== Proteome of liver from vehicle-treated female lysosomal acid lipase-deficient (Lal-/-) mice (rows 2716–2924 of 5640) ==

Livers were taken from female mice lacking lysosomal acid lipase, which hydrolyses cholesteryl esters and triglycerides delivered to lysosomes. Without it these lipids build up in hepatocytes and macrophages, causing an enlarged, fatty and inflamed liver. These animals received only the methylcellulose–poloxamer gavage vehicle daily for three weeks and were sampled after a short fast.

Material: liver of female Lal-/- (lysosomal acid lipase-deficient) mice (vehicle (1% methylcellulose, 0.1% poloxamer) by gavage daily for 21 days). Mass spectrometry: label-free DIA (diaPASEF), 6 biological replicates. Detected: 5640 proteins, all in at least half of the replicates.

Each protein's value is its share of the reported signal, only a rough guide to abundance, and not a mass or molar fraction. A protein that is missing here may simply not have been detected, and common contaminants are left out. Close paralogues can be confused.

symbol	name	amount (ppm)	found in
Ikbkb	Inhibitor of nuclear factor kappa-B kinase subunit beta	43	6/6
Ggct	Gamma-glutamylcyclotransferase	43	6/6
Slk	STE20-like serine/threonine-protein kinase	43	6/6
Larp4b	La-related protein 4B	43	6/6
Rdh13	Retinol dehydrogenase 13	43	6/6
Bnip1	Vesicle transport protein SEC20	43	6/6
Cpd	Carboxypeptidase D	43	6/6
Bst2	Bone marrow stromal antigen 2	43	6/6
Rnps1	RNA-binding protein with serine-rich domain 1	43	6/6
Gatd1	Glutamine amidotransferase-like class 1 domain-containing protein 1	43	6/6
Tmem135	Transmembrane protein 135	43	6/6
Cd82	CD82 antigen	43	6/6
Flnc	Filamin-C	43	6/6
Agps	Alkyldihydroxyacetonephosphate synthase, peroxisomal	43	6/6
Fundc2	FUN14 domain-containing protein 2	43	6/6
Dera	Deoxyribose-phosphate aldolase	43	6/6
Selenoo	Protein adenylyltransferase SelO, mitochondrial	43	6/6
Smap1	Stromal membrane-associated protein 1	42	6/6
Mtss1	Protein MTSS 1	42	6/6
Hspa13	Heat shock 70 kDa protein 13	42	6/6
Dtx3l	E3 ubiquitin-protein ligase DTX3L	42	6/6
Amfr	E3 ubiquitin-protein ligase AMFR	42	6/6
Ptrhd1	Putative peptidyl-tRNA hydrolase PTRHD1	42	6/6
Tinagl1	Tubulointerstitial nephritis antigen-like	42	6/6
Rock1	Rho-associated protein kinase 1	42	6/6
Cbx1	Chromobox protein homolog 1	42	6/6
Ciao3	Cytosolic iron-sulfur assembly component 3	42	6/6
Q8WUR0	Protein C19orf12 homolog	42	6/6
Asap1	Arf-GAP with SH3 domain, ANK repeat and PH domain-containing protein 1	42	6/6
Abcb7	Iron-sulfur clusters transporter ABCB7, mitochondrial	42	6/6
Slc12a4	Solute carrier family 12 member 4	42	6/6
Pggt1b	Geranylgeranyl transferase type-1 subunit beta	42	6/6
Nck1	SH2/SH3 adapter protein Nck1	42	6/6
Patj	InaD-like protein	42	5/6
Srsf4	Serine/arginine-rich splicing factor 4	42	6/6
Eif2b4	Translation initiation factor eIF2B subunit delta	42	6/6
Tsnax	Translin-associated protein X	42	6/6
Vamp7	Vesicle-associated membrane protein 7	42	6/6
Mov10	Putative helicase MOV-10	42	6/6
Phpt1	14 kDa phosphohistidine phosphatase	42	6/6
Helz2	3'-5' exoribonuclease HELZ2	42	6/6
Thbs1	Thrombospondin-1	42	6/6
Myo6	Unconventional myosin-VI	42	6/6
Pttg1ip	Pituitary tumor-transforming gene 1 protein-interacting protein	42	6/6
Ddrgk1	DDRGK domain-containing protein 1	42	6/6
Elovl5	Very long chain fatty acid elongase 5	42	6/6
Cfi	Complement factor I	42	6/6
Vps26b	Vacuolar protein sorting-associated protein 26B	42	6/6
Mrpl53	Large ribosomal subunit protein mL53	42	6/6
Tm9sf4	Transmembrane 9 superfamily member 4	42	6/6
Mfn1	Mitofusin-1	42	6/6
Il1rn	Interleukin-1 receptor antagonist protein	42	6/6
Ppp4c	Serine/threonine-protein phosphatase 4 catalytic subunit	42	6/6
Nudcd2	NudC domain-containing protein 2	42	6/6
Pam16	Mitochondrial import inner membrane translocase subunit TIM16	42	6/6
Psip1	PC4 and SFRS1-interacting protein	42	6/6
Ubl5	Ubiquitin-like protein 5	42	6/6
Dcps	m7GpppX diphosphatase	42	6/6
Ttc1	Tetratricopeptide repeat protein 1	42	6/6
Myh14	Myosin-14	42	6/6
Dst	Dystonin	42	6/6
Sumo1	Small ubiquitin-related modifier 1	42	6/6
Cisd3	CDGSH iron-sulfur domain-containing protein 3, mitochondrial	42	6/6
Nadk	NAD kinase	42	6/6
Rbp4	Retinol-binding protein 4	41	6/6
Pigr	Polymeric immunoglobulin receptor	41	6/6
Gtpbp4	GTP-binding protein 4	41	6/6
Cgn	Cingulin	41	6/6
Serpina6	Corticosteroid-binding globulin	41	6/6
Hcfc1	Host cell factor 1	41	6/6
Dpp9	Dipeptidyl peptidase 9	41	6/6
Dnajb7	DnaJ homolog subfamily B member 7	41	6/6
Ubxn4	UBX domain-containing protein 4	41	6/6
Akt2	RAC-beta serine/threonine-protein kinase	41	6/6
Ebp	3-beta-hydroxysteroid-Delta(8),Delta(7)-isomerase	41	6/6
Pnpla8	Calcium-independent phospholipase A2-gamma	41	6/6
Exoc8	Exocyst complex component 8	41	6/6
Ptrh2	Peptidyl-tRNA hydrolase 2, mitochondrial	41	6/6
Cdk5	Cyclin-dependent kinase 5	41	6/6
Irgq	Immunity-related GTPase family Q protein	41	6/6
Synj2bp	Synaptojanin-2-binding protein	41	6/6
Sco2	Protein SCO2 homolog, mitochondrial	41	6/6
Tars2	Threonine--tRNA ligase, mitochondrial	41	6/6
Grk2	Beta-adrenergic receptor kinase 1	41	6/6
Cog7	Conserved oligomeric Golgi complex subunit 7	41	6/6
Crk	Adapter molecule crk	41	6/6
Trmt5	tRNA (guanine(37)-N(1))-methyltransferase	41	6/6
Adgre1	Adhesion G protein-coupled receptor E1	41	6/6
Pfdn1	Prefoldin subunit 1	41	6/6
Fxr1	RNA-binding protein FXR1	41	6/6
Lrba	Lipopolysaccharide-responsive and beige-like anchor protein	41	6/6
Erc1	ELKS/Rab6-interacting/CAST family member 1	41	6/6
Nudt4	Diphosphoinositol polyphosphate phosphohydrolase 2	41	6/6
Cox15	Heme A synthase COX15	41	5/6
Magt1	Dolichyl-diphosphooligosaccharide--protein glycosyltransferase subunit MAGT1	40	6/6
Rnase4	Ribonuclease 4	40	6/6
Eva1a	Protein eva-1 homolog A	40	6/6
Pdk3	[Pyruvate dehydrogenase (acetyl-transferring)] kinase isozyme 3, mitochondrial	40	6/6
Meak7	MTOR-associated protein MEAK7	40	6/6
Scyl2	SCY1-like protein 2	40	6/6
Prrc2c	Protein PRRC2C	40	6/6
Tbl1xr1	F-box-like/WD repeat-containing protein TBL1XR1	40	6/6
Cfl2	Cofilin-2	40	6/6
Tex264	Testis-expressed protein 264 homolog	40	6/6
Acod1	Cis-aconitate decarboxylase	40	6/6
Txndc9	Thioredoxin domain-containing protein 9	40	6/6
Ifih1	Interferon-induced helicase C domain-containing protein 1	40	6/6
Pla2g12b	Group XIIB secretory phospholipase A2-like protein	40	6/6
Nenf	Neudesin	40	6/6
Nudt8	Mitochondrial coenzyme A diphosphatase NUDT8	40	6/6
Snapin	SNARE-associated protein Snapin	40	6/6
Rmc1	Regulator of MON1-CCZ1 complex	40	6/6
Mcm7	DNA replication licensing factor MCM7	40	6/6
Mrpl15	Large ribosomal subunit protein uL15m	40	6/6
Cstf2	Cleavage stimulation factor subunit 2	40	6/6
Rock2	Rho-associated protein kinase 2	40	6/6
Diablo	Diablo IAP-binding mitochondrial protein	40	6/6
Elmo2	Engulfment and cell motility protein 2	40	6/6
Arl5a	ADP-ribosylation factor-like protein 5A	40	6/6
Adh4	All-trans-retinol dehydrogenase [NAD(+)] ADH4	40	6/6
Prpf3	U4/U6 small nuclear ribonucleoprotein Prp3	40	6/6
Pum1	Pumilio homolog 1	40	6/6
Trpv2	Transient receptor potential cation channel subfamily V member 2	40	6/6
Man1a1	Mannosyl-oligosaccharide 1,2-alpha-mannosidase IA	40	6/6
Ddx42	ATP-dependent RNA helicase DDX42	40	6/6
Usp4	Ubiquitin carboxyl-terminal hydrolase 4	40	6/6
Casp3	Caspase-3	40	6/6
Fdft1	Squalene synthase	40	6/6
Jagn1	Protein jagunal homolog 1	40	6/6
Septin10	Septin-10	40	6/6
Edc4	Enhancer of mRNA-decapping protein 4	40	6/6
Nop16	Nucleolar protein 16	40	6/6
Pgp	Glycerol-3-phosphate phosphatase	40	6/6
Evi2b	Protein EVI2B	40	6/6
Hip1r	Huntingtin-interacting protein 1-related protein	40	6/6
Nhlrc2	NHL repeat-containing protein 2	40	6/6
Bola1	BolA-like protein 1	40	6/6
Selenbp2	Selenium-binding protein 2	40	6/6
G3bp2	Ras GTPase-activating protein-binding protein 2	39	6/6
Masp1	Mannan-binding lectin serine protease 1	39	6/6
Slc17a5	Sialin	39	6/6
Slc26a1	Sulfate anion transporter 1	39	6/6
Surf1	Surfeit locus protein 1	39	6/6
Pip5k1c	Phosphatidylinositol 4-phosphate 5-kinase type-1 gamma	39	6/6
Slc4a4	Electrogenic sodium bicarbonate cotransporter 1	39	6/6
Svil	Supervillin	39	6/6
Pik3r4	Phosphoinositide 3-kinase regulatory subunit 4	39	6/6
Yars2	Tyrosine--tRNA ligase, mitochondrial	39	6/6
Uqcrh	Cytochrome b-c1 complex subunit 6, mitochondrial	39	6/6
Atxn2l	Ataxin-2-like protein	39	6/6
Scamp1	Secretory carrier-associated membrane protein 1	39	6/6
Cnot1	CCR4-NOT transcription complex subunit 1	39	6/6
Nags	N-acetylglutamate synthase, mitochondrial	39	6/6
Prodh2	Hydroxyproline dehydrogenase	39	6/6
Vbp1	Prefoldin subunit 3	39	6/6
Tsfm	Elongation factor Ts, mitochondrial	39	6/6
Ampd3	AMP deaminase 3	39	6/6
Igkv12-41	Immunoglobulin kappa chain variable 12-41	39	6/6
Nup210	Nuclear pore membrane glycoprotein 210	39	6/6
Nr3c1	Glucocorticoid receptor	39	6/6
Gstm7	Glutathione S-transferase Mu 7	39	6/6
Septin6	Septin-6	39	6/6
Tm9sf2	Transmembrane 9 superfamily member 2	39	6/6
Acsl3	Fatty acid CoA ligase Acsl3	39	6/6
Tbc1d8b	TBC1 domain family member 8B	39	6/6
Sec62	Translocation protein SEC62	39	6/6
Aqr	RNA helicase aquarius	39	6/6
Sult2a1	Sulfotransferase 2A1	39	6/6
Cog6	Conserved oligomeric Golgi complex subunit 6	39	6/6
Pacs1	Phosphofurin acidic cluster sorting protein 1	39	6/6
Pdk1	[Pyruvate dehydrogenase (acetyl-transferring)] kinase isozyme 1, mitochondrial	39	6/6
Epg5	Ectopic P granules protein 5 homolog	39	6/6
Rps6kb2	Ribosomal protein S6 kinase beta-2	39	6/6
Ergic3	Endoplasmic reticulum-Golgi intermediate compartment protein 3	39	6/6
Dtymk	Thymidylate kinase	38	6/6
Clptm1l	Lipid scramblase CLPTM1L	38	6/6
Myo7a	Unconventional myosin-VIIa	38	6/6
Gadd45gip1	Large ribosomal subunit protein mL64	38	6/6
Rbpms	RNA-binding protein with multiple splicing	38	6/6
Cpne2	Copine-2	38	6/6
Tm7sf2	Delta(14)-sterol reductase TM7SF2	38	6/6
Metap1	Methionine aminopeptidase 1	38	6/6
Tsn	Translin	38	6/6
Mrps34	Small ribosomal subunit protein mS34	38	6/6
Ube2h	Ubiquitin-conjugating enzyme E2 H	38	6/6
Mtmr1	Phosphatidylinositol-3-phosphate phosphatase MTMR1	38	6/6
Nrp1	Neuropilin-1	38	6/6
Mipep	Mitochondrial intermediate peptidase	38	6/6
Abhd4	(Lyso)-N-acylphosphatidylethanolamine lipase	38	6/6
Trappc4	Trafficking protein particle complex subunit 4	38	6/6
Necap2	Adaptin ear-binding coat-associated protein 2	38	6/6
Mrpl46	Large ribosomal subunit protein mL46	38	6/6
Cpn1	Carboxypeptidase N catalytic chain	38	6/6
Pus10	tRNA pseudouridine synthase Pus10	38	6/6
Ppm1g	Protein phosphatase 1G	38	6/6
Pxn	Paxillin	38	6/6
Elp1	Elongator complex protein 1	38	6/6
Pi4ka	Phosphatidylinositol 4-kinase alpha	38	6/6
Fgr	Tyrosine-protein kinase Fgr	38	6/6
Cstf3	Cleavage stimulation factor subunit 3	38	6/6
Akr1b7	Aldo-keto reductase family 1 member B7	38	6/6
Mocs3	Adenylyltransferase and sulfurtransferase MOCS3	38	6/6
Acot8	Acyl-coenzyme A thioesterase 8	38	6/6
Skic8	Superkiller complex protein 8	38	6/6
Arap1	Arf-GAP with Rho-GAP domain, ANK repeat and PH domain-containing protein 1	38	6/6
Plekha2	Pleckstrin homology domain-containing family A member 2	38	6/6
Nucb2	Nucleobindin-2	38	6/6
Stim1	Stromal interaction molecule 1	38	6/6
Lsm12	Protein LSM12	38	6/6